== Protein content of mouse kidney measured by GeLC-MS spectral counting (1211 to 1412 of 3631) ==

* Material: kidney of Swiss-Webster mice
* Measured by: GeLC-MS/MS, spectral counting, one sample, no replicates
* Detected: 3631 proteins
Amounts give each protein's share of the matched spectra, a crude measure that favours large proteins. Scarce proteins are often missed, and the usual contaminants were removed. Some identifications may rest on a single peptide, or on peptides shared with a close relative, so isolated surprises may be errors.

Galk1 (Galactokinase): 0.019%; Rabgap1 (Rab GTPase-activating protein 1): 0.019%; LOC100048397 (Ras-related protein Rap-1b): 0.019%; Gipc2 (PDZ domain-containing protein GIPC2): 0.019%; Ppp2cb (Serine/threonine-protein phosphatase 2A catalytic subunit beta isoform): 0.019%; Add1 (Alpha-adducin): 0.019%; Stx7 (Syntaxin-7): 0.019%; Ptgr2 (Prostaglandin reductase 2): 0.019%; Arhgdib (Rho GDP-dissociation inhibitor 2): 0.019%; Xpo7 (Exportin-7): 0.019%; Idi1 (Isopentenyl-diphosphate Delta-isomerase 1): 0.019%; LOC100044383 (Polyribonucleotide nucleotidyltransferase 1, mitochondrial): 0.019%; Dnpep (Aspartyl aminopeptidase): 0.019%; Ogt (UDP-N-acetylglucosamine--peptide N-acetylglucosaminyltransferase 110 kDa subunit): 0.019%; Trpv4 (Transient receptor potential cation channel subfamily V member 4): 0.019%; D10Wsu52e (UPF0027 protein C22orf28 homolog): 0.019%.
IPI00116169 (NADH-ubiquinone oxidoreductase chain 2): 0.019%; Gpd1l (Glycerol-3-phosphate dehydrogenase 1-like protein): 0.019%; Glb1 (Beta-galactosidase): 0.019%; Hmgb2 (High mobility group protein B2): 0.019%; Skiv2l (superkiller viralicidic activity 2-like): 0.019%; Gm2a (Ganglioside GM2 activator): 0.019%; Acsf2 (Medium-chain acyl-CoA ligase ACSF2, mitochondrial): 0.019%; Ank2 (Ankyrin-2): 0.019%; Lman2 (Vesicular integral-membrane protein VIP36): 0.019%; Podxl (Podocalyxin): 0.019%; Fkbp1a (Peptidyl-prolyl cis-trans isomerase FKBP1A): 0.019%; Serpina3c (Serine protease inhibitor A3C): 0.019%; Lrrc59 (Leucine-rich repeat-containing protein 59): 0.019%; Carkd (Carbohydrate kinase domain-containing protein): 0.018%; Acot11 (Acyl-coenzyme A thioesterase 11): 0.018%; Nfs1 (Cysteine desulfurase): 0.018%.
Cd36 (Platelet glycoprotein 4): 0.018%; C2 (Complement C2): 0.018%; Dbnl (Drebrin-like protein): 0.018%; Uba6 (Ubiquitin-like modifier-activating enzyme 6): 0.018%; Mrpl1 (Large ribosomal subunit protein uL1m): 0.018%; Cope (Coatomer subunit epsilon): 0.018%; Dnajc3 (DnaJ homolog subfamily C member 3): 0.018%; Nucb1 (Nucleobindin-1): 0.018%; Vdac3 (Non-selective voltage-gated ion channel VDAC3): 0.018%; Ube2k (Ubiquitin-conjugating enzyme E2 K): 0.018%; Saps3 (Serine/threonine-protein phosphatase 6 regulatory subunit 3): 0.018%; Eif6 (Eukaryotic translation initiation factor 6): 0.018%; Ahsa1 (Activator of 90 kDa heat shock protein ATPase homolog 1): 0.018%; Mepce (7SK snRNA methylphosphate capping enzyme): 0.018%; Pcmt1 (Protein-L-isoaspartate(D-aspartate) O-methyltransferase): 0.018%; Pa2g4 (Proliferation-associated protein 2G4): 0.018%.
Faah (Fatty-acid amide hydrolase 1): 0.018%; Gm14231 (similar to 60S ribosomal protein L9): 0.018%; Set (Protein SET): 0.018%; Psmb6 (Proteasome subunit beta type-6): 0.018%; Mtch2 (Mitochondrial carrier homolog 2): 0.018%; Farsb (Phenylalanine--tRNA ligase beta subunit): 0.018%; Galns (N-acetylgalactosamine-6-sulfatase): 0.018%; Rpl17 (Large ribosomal subunit protein uL22): 0.018%; Mgst3 (Glutathione S-transferase 3, mitochondrial): 0.018%; Pecam1 (Platelet endothelial cell adhesion molecule): 0.018%; Jup (Junction plakoglobin): 0.018%; Pkhd1 (Fibrocystin): 0.018%; Mrps36 (28S ribosomal protein S36, mitochondrial): 0.018%; Xpnpep2 (Xaa-Pro aminopeptidase 2): 0.018%; Slc43a2 (Large neutral amino acids transporter small subunit 4): 0.018%; Anxa1 (Annexin A1): 0.018%.
Gys1 (Glycogen [starch] synthase, muscle): 0.018%; Pafah1b1 (Platelet-activating factor acetylhydrolase IB subunit beta): 0.018%; Exoc4 (Exocyst complex component 4): 0.018%; Tbca (Tubulin-specific chaperone A): 0.018%; Ptprj (Receptor-type tyrosine-protein phosphatase eta): 0.018%; Fhit (Bis(5'-adenosyl)-triphosphatase): 0.018%; Nme3 (Nucleoside diphosphate kinase 3): 0.018%; Mapre1 (Microtubule-associated protein RP/EB family member 1): 0.018%; Ccbl1 (Kynurenine--oxoglutarate transaminase 1): 0.018%; Ranbp1 (Ran-specific GTPase-activating protein): 0.018%; IPI00923039 (Abcc4 protein): 0.018%; Naca (Nascent polypeptide-associated complex subunit alpha, muscle-specific form): 0.018%; Cryab (Alpha-crystallin B chain): 0.018%; Echdc1 (Ethylmalonyl-CoA decarboxylase): 0.018%; Rpl14 (Large ribosomal subunit protein eL14): 0.018%; Gm10333 (Nuclear transport factor 2): 0.018%.
Snx12 (Sorting nexin-12): 0.018%; Nbeal2 (Neurobeachin-like protein 2): 0.018%; Ssr4 (Translocon-associated protein subunit delta): 0.018%; Nhlrc2 (NHL repeat-containing protein 2): 0.018%; Gapdhs (Glyceraldehyde-3-phosphate dehydrogenase, testis-specific): 0.018%; Fabp5 (Fatty acid-binding protein 5): 0.018%; Cops3 (COP9 signalosome complex subunit 3): 0.018%; Spna1 (Spectrin alpha chain, erythrocyte): 0.018%; Herc2 (E3 ubiquitin-protein ligase HERC2): 0.017%; Psmb3 (Proteasome subunit beta type-3): 0.017%; LOC100048600 (ELKS/RAB6-interacting/CAST family member 1): 0.017%; Fkbp3 (Peptidyl-prolyl cis-trans isomerase FKBP3): 0.017%; Dnaja2 (DnaJ homolog subfamily A member 2): 0.017%; Arl3 (ADP-ribosylation factor-like protein 3): 0.017%; Cox6a1 (Cytochrome c oxidase subunit 6A1, mitochondrial): 0.017%; Dazap1 (DAZ-associated protein 1): 0.017%.
Slc22a1 (Solute carrier family 22 member 1): 0.017%; Arpc4 (Actin-related protein 2/3 complex subunit 4): 0.017%; Ptrh2 (Peptidyl-tRNA hydrolase 2, mitochondrial): 0.017%; Pck2 (Phosphoenolpyruvate carboxykinase [GTP], mitochondrial): 0.017%; Slc22a8 (Organic anion transporter 3): 0.017%; Pip4k2c (Phosphatidylinositol 5-phosphate 4-kinase type-2 gamma): 0.017%; Marcks (Myristoylated alanine-rich C-kinase substrate): 0.017%; Uqcrh (Cytochrome b-c1 complex subunit 6, mitochondrial): 0.017%; Dcps (m7GpppX diphosphatase): 0.017%; Ndufs6 (NADH dehydrogenase [ubiquinone] iron-sulfur protein 6, mitochondrial): 0.017%; Pmpca (Mitochondrial-processing peptidase subunit alpha): 0.017%; Ptprk (Receptor-type tyrosine-protein phosphatase kappa): 0.017%; Eif4g2 (Eukaryotic translation initiation factor 4 gamma 2): 0.017%; Rab8a (Ras-related protein Rab-8A): 0.017%; Rps9 (Small ribosomal subunit protein uS4): 0.017%; Hspb1 (Heat shock protein beta-1): 0.017%.
Cox7a2l (Cox7a2l protein): 0.017%; mCG_130059 (60S ribosomal protein L22): 0.017%; Mrpl12 (Large ribosomal subunit protein bL12m): 0.017%; Slc22a18 (solute carrier family 22 (organic cation transporter), member 18): 0.017%; Rps11 (Small ribosomal subunit protein uS17): 0.017%; Folr1 (Folate receptor alpha): 0.017%; Gm5044 (hypothetical protein isoform 2): 0.017%; Psap (Prosaposin): 0.017%; Ubr1 (E3 ubiquitin-protein ligase UBR1): 0.017%; Rbbp4 (Histone-binding protein RBBP4): 0.017%; Atp5j (ATP synthase-coupling factor 6, mitochondrial): 0.017%; Arpc5 (Actin-related protein 2/3 complex subunit 5): 0.017%; Ppid (Peptidyl-prolyl cis-trans isomerase D): 0.017%; Reg3b (Regenerating islet-derived protein 3-beta): 0.017%; D030016E14Rik (UPF0636 protein C4orf41 homolog): 0.017%; Glyctk (Glycerate kinase): 0.017%.
Rpl15 (Large ribosomal subunit protein eL15): 0.017%; Slc26a1 (Sulfate anion transporter 1): 0.017%; Gm7263 (similar to Rps15a protein): 0.017%; Pdk2 ([Pyruvate dehydrogenase (acetyl-transferring)] kinase isozyme 2, mitochondrial): 0.017%; A230046K03Rik (UPF0681 protein KIAA1033): 0.017%; Gm15435 (60S ribosomal protein L28): 0.017%; Eef1b2 (Elongation factor 1-beta): 0.017%; Mavs (Mitochondrial antiviral-signaling protein): 0.017%; Fkbp2 (Peptidyl-prolyl cis-trans isomerase FKBP2): 0.017%; Fabp1 (Fatty acid-binding protein, liver): 0.017%; Ppp2r4 (Serine/threonine-protein phosphatase 2A regulatory subunit B'): 0.017%; Treh (Trehalase): 0.017%; Mcm2 (DNA replication licensing factor MCM2): 0.017%; Rpl12 (Large ribosomal subunit protein uL11): 0.017%; Gphn (Gephyrin): 0.017%; Srp68 (Signal recognition particle subunit SRP68): 0.017%.
Dnaja1 (DnaJ homolog subfamily A member 1): 0.017%; Tmem27 (Collectrin): 0.017%; Mcm7 (DNA replication licensing factor MCM7): 0.017%; Syncrip (Heterogeneous nuclear ribonucleoprotein Q): 0.016%; BC002163 (NADH dehydrogenase [ubiquinone] iron-sulfur protein 5): 0.016%; Ano6 (Anoctamin-6): 0.016%; Mccc2 (Methylcrotonoyl-CoA carboxylase beta chain, mitochondrial): 0.016%; Lum (Lumican): 0.016%; Hnrnpa0 (Heterogeneous nuclear ribonucleoprotein A0): 0.016%; Mgst1 (Microsomal glutathione S-transferase 1): 0.016%; Rer1 (Protein RER1): 0.016%; 9030624J02Rik (UPF0505 protein C16orf62 homolog): 0.016%; Coro1b (Coronin-1B): 0.016%; Wars (Tryptophanyl-tRNA synthetase, cytoplasmic): 0.016%; Slc6a20b (Sodium- and chloride-dependent transporter XTRP3B): 0.016%; Heatr5a (HEAT repeat-containing protein 5A): 0.016%.
1810034K20Rik (Magnesium-dependent phosphatase 1): 0.016%; Pycard (Apoptosis-associated speck-like protein containing a CARD): 0.016%; Crym (Ketimine reductase mu-crystallin): 0.016%; Lrrc47 (Leucine-rich repeat-containing protein 47): 0.016%; Ccdc90a (Coiled-coil domain-containing protein 90A, mitochondrial): 0.016%; Znfx1 (NFX1-type zinc finger-containing protein 1): 0.016%; Tomm40 (Mitochondrial import receptor subunit TOM40 homolog): 0.016%; Cops5 (COP9 signalosome complex subunit 5): 0.016%; LOC100045999 (GTP-binding nuclear protein Ran): 0.016%; Mgll (Monoglyceride lipase): 0.016%; Cnn2 (Calponin-2): 0.016%; Slc17a3 (Solute carrier family 17 (Sodium phosphate), member 3): 0.016%; Osbp (Oxysterol-binding protein 1): 0.016%; Abcb7 (Iron-sulfur clusters transporter ABCB7, mitochondrial): 0.016%; Hdhd2 (Haloacid dehalogenase-like hydrolase domain-containing protein 2): 0.016%; Rars2 (Probable arginine--tRNA ligase, mitochondrial): 0.016%.
Scfd1 (Sec1 family domain-containing protein 1): 0.016%; Apex1 (DNA repair nuclease/redox regulator APEX1): 0.016%; Ncstn (Nicastrin): 0.016%; Agpat3 (1-acyl-sn-glycerol-3-phosphate acyltransferase gamma): 0.016%; Psma7 (Proteasome subunit alpha type-7): 0.016%; Lars2 (Probable leucine--tRNA ligase, mitochondrial): 0.016%; Nploc4 (Nuclear protein localization protein 4 homolog): 0.016%; Sypl (Synaptophysin-like protein 1): 0.016%; Mipep (Mitochondrial intermediate peptidase): 0.016%; Hectd1 (E3 ubiquitin-protein ligase HECTD1): 0.016%; Sorl1 (Sortilin-related receptor): 0.016%; Gpx3 (Glutathione peroxidase 3): 0.016%; Dusp3 (Dual specificity protein phosphatase 3): 0.016%; Ddx6 (Probable ATP-dependent RNA helicase DDX6): 0.016%; Zmpste24 (CAAX prenyl protease 1 homolog): 0.016%; Fam82b (Regulator of microtubule dynamics protein 1): 0.016%.
Ctps (CTP synthase 1): 0.016%; Prmt5 (Protein arginine N-methyltransferase 5): 0.016%; Ube4a (Ubiquitin conjugation factor E4 A): 0.016%; Ndufa3 (NADH dehydrogenase [ubiquinone] 1 alpha subcomplex subunit 3): 0.016%; Ehd2 (EH domain-containing protein 2): 0.016%; Mpv17 (Mitochondrial inner membrane protein Mpv17): 0.016%; Cacybp (Calcyclin-binding protein): 0.016%; Pyroxd2 (Pyridine nucleotide-disulfide oxidoreductase domain-containing protein 2): 0.016%; Pea15a (Astrocytic phosphoprotein PEA-15): 0.015%; Gnao1 (Guanine nucleotide-binding protein G(o) subunit alpha): 0.015%.